# Glo1, Lactoylglutathione lyase, Rattus norvegicus

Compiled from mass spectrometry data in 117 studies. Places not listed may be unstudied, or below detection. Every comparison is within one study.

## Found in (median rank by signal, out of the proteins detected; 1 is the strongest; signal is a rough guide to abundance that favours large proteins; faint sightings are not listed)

- retina	#61 of 690 (1 study)
- nucleus accumbens	#330 of 5900 (2 studies, 240 to 410)
- spleen	#220 of 2600 (1 study)
- spinal cord	#330 of 5500 (4 studies, 160 to 390)
- muscle	#170 of 1400 (1 study)
- left atrium	#340 of 5600 (1 study)
- spinal dorsal horn	#190 of 1700 (1 study)
- skeletal muscle	#230 of 2600 (2 studies, 100 to 360)
- right atrium	#360 of 5700 (1 study)
- brain	#310 of 3200 (9 studies, middle half 190 to 440)
- PC12 cells	#330 of 3600 (3 studies, 240 to 420)
- cochlea	#250 of 2000 (1 study)
- trigeminal ganglion	#390 of 4800 (1 study)
- medial prefrontal cortex	#380 of 4500 (1 study)
- submandibular gland	#390 of 4700 (1 study)
- hippocampus	#360 of 4000 (11 studies, middle half 290 to 680)
- testis	#320 of 3000 (4 studies, 220 to 670)
- medial amygdala	#400 of 4500 (1 study)
- left ventricle	#450 of 5400 (1 study)
- cerebrospinal fluid	#200 of 990 (1 study)
- neocortex	#360 of 3300 (1 study)
- right ventricle	#380 of 3200 (2 studies, 330 to 430)
- tibialis anterior muscle	#170 of 640 (1 study)
- prostate	#420 of 3900 (1 study)
- Sertoli cells	#460 of 4400 (1 study)
- kidney	#440 of 4000 (6 studies, 370 to 1000)
- plantaris muscle	#240 of 1100 (1 study)
- heart left ventricle	#420 of 3300 (5 studies, 330 to 870)
- gastrocnemius muscle	#150 of 400 (1 study)
- ependymal cells	#260 of 1100 (1 study)
- frontal cortex	#590 of 5800 (2 studies, 94 to 1100)
- INS-1 832/13 cells	#450 of 3200 (1 study)
- cardiac fibroblasts	#430 of 2800 (1 study)
- heart	#420 of 2100 (14 studies, middle half 310 to 540)
- cerebral cortex	#580 of 3900 (1 study)
- liver	#520 of 3000 (14 studies, middle half 400 to 660)
- astrocytes	#460 of 2200 (2 studies, 420 to 500)
- RCS cells	#570 of 3400 (1 study)
- cardiomyocytes	#580 of 3500 (4 studies, 440 to 770)
- kidney tubules	#780 of 5900 (1 study)
- ovary	#500 of 2400 (1 study)
- bronchoalveolar lavage fluid	#240 of 470 (1 study)
- bone marrow mesenchymal stromal cells	#960 of 7300 (1 study)
- cortical neurons	#670 of 3300 (2 studies, 650 to 690)
- lung	#830 of 5100 (3 studies, 350 to 1900)
- lateral septum	#720 of 3800 (1 study)
- primary hepatocytes	#550 of 2200 (1 study)
- spermatocytes	#790 of 4300 (1 study)
- saliva	#230 of 360 (1 study)
- glomerulus	#980 of 6200 (1 study)
- visual cortex	#580 of 1900 (1 study)
- thymus	#830 of 3800 (1 study)
- neurointermediate lobe of pituitary	#1200 of 7400 (2 studies, 920 to 1500)
- spermatids	#940 of 4200 (1 study)
- intestinal fluid	#330 of 480 (1 study)
- cultured neuronal cells	#1200 of 6300 (1 study)
- NR8383 cells	#940 of 3700 (2 studies, 700 to 1200)
- INS-1 cells	#1100 of 5000 (1 study)
- colon	#690 of 1800 (1 study)
- INS-1E cells	#1700 of 10000 (1 study)
- NR8383 macrophages	#670 of 1300 (1 study)
- atrial cardiomyocytes	#1400 of 4400 (1 study)
- heart primordium	#1800 of 7200 (1 study)
- primitive heart tube	#1900 of 7100 (1 study)
- urine	#1200 of 1900 (1 study)
- cardiomyocyte-neuron co-culture	#1400 of 2500 (1 study)
- cerebellar white matter	#3300 of 4900 (1 study)
- cerebellum molecular layer	#3500 of 5100 (1 study)

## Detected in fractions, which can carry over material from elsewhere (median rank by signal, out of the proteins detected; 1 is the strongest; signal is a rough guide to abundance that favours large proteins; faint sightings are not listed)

- prefrontal cortex, cytosol	#190 of 1200 (2 studies)
- prefrontal cortex, synaptosol	#170 of 850 (1 study)
- juxtamedullary renal cortex, depleted of abundant proteins	#240 of 1500 (1 study)
- outer renal cortex, depleted of abundant proteins	#260 of 1500 (1 study)
- prefrontal cortex, non-synaptic mitochondria	#220 of 960 (1 study)
- PC12 cells, culture medium	#380 of 1900 (1 study)
- hippocampus, synaptosomes	#450 of 2100 (1 study)
- prefrontal cortex, synaptosomes	#500 of 1800 (1 study)
- hippocampus, synaptoneurosomes	#830 of 3800 (1 study)
- striatum, membranes	#700 of 2400 (1 study)
- frontal cortex, synaptosomes	#1700 of 6700 (1 study)
- liver, microsomes	#1600 of 5400 (1 study)
- INS-1E cells, cytoplasm	#2000 of 6800 (1 study)

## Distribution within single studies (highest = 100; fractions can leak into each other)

- skeletal muscle 100, brain 43, heart 42, liver 30, down to lung 17
- skeletal muscle 100, testis 49, lung 36, kidney 36
- brain 100, liver 55, testis 54, kidney 45
- angiotumoroids 100, tumor cell spheroids 89, microvascular fragment spheroids 40
- fractions of INS-1E cells: whole 100, cytoplasm 82, nucleus 4, membranes 2

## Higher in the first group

- angiotumoroids of primary rat breast tumor cells co-cultured with adipose-derived microvascular fragments in low-attachment culture vs spheroids of rat adipose-derived microvascular fragments grown in low-attachment culture; angiotumoroid (tumor cells plus microvascular fragments) vs microvascular fragment spheroid: 2.5-fold (n=4)

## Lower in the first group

- colonic epithelial cells isolated from male Wistar Munich rats; bile acid diet (1% w/w, 10 days) vs control diet: 1.5-fold (n=5)
- rat RCS chondrosarcoma cells; Torin1 vs untreated, Tex264 knockout: 2.3-fold (n=4)

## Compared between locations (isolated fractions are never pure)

- Rattus norvegicus; brain vs liver: 1.8-fold higher (n=3)
- Rattus norvegicus INS-1E cells; membrane fraction vs total lysate: 50-fold lower (n=3)
- Rattus norvegicus INS-1E cells; nucleus vs total lysate: 22-fold lower (n=3)
- Rattus norvegicus; skeletal muscle vs liver, both fresh frozen: 2.8-fold higher (n=4)
- Rattus norvegicus; skeletal muscle vs heart: 2.7-fold higher (n=8, technical repeats)
- Rattus norvegicus; leg muscle vs kidney: 3-fold higher (n=4)